Arabidopsis thaliana Small ribosomal subunit protein eS27z (RPS27A)

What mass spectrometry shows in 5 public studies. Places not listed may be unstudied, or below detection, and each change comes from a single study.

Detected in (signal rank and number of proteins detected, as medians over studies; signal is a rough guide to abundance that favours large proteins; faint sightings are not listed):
- embryo  #360 of 1900 (1 study)
- seed  #450 of 1400 (1 study)
- seedling (Arabidopsis thaliana with Actinacidiphila cocklensis)  #710 of 2400 (1 study)
- seedling (Arabidopsis thaliana with Actinacidiphila bryophytorum)  #720 of 2400 (1 study)

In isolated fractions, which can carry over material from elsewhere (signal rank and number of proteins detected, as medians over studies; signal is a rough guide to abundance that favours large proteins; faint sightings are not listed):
- shoot, thylakoids  #720 of 2600 (1 study)

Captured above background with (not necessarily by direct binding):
- anti-GFP pull-downs from leaves of adult Arabidopsis thaliana plants inoculated with Pseudomonas syringae pv. tomato DC3000 hrcC-; YFP-RH3 pull-down vs untransformed control, Pst DC3000 hrcC- inoculated: 3.6× (n=3)